# Glucosidase II subunit alpha (TCDM_09452) in Trypanosoma cruzi

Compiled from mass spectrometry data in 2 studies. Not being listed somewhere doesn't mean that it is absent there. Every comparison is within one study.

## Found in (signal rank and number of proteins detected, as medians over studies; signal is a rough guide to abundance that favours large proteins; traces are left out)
  cultured cells (Trypanosoma cruzi with Rattus norvegicus)	no. 400 of 3100 (1 study)
  cultured cells	no. 580 of 3400 (2 studies, 320 to 830)

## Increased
  Trypanosoma cruzi Sylvio X10 amastigotes purified from infected H9-C2 cardiomyocyte cultures vs Trypanosoma cruzi Sylvio X10 epimastigotes from axenic culture | amastigotes vs epimastigotes | 2× (n=4)
  Trypanosoma cruzi Sylvio X10 cell culture-derived trypomastigotes from infected H9-C2 cardiomyocyte cultures vs Trypanosoma cruzi Sylvio X10 epimastigotes from axenic culture | cell-derived trypomastigotes vs epimastigotes | 2.4× (n=4)